== Felis catus CFH (Sushi domain-containing protein) ==

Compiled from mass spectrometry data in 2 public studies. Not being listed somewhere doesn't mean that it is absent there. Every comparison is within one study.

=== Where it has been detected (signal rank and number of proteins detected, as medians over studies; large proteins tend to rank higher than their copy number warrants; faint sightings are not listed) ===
- blood serum; rank 13 of 140 (1 study)
- renal medulla; rank 96 of 2400 (1 study)
- renal cortex; rank 240 of 2600 (1 study)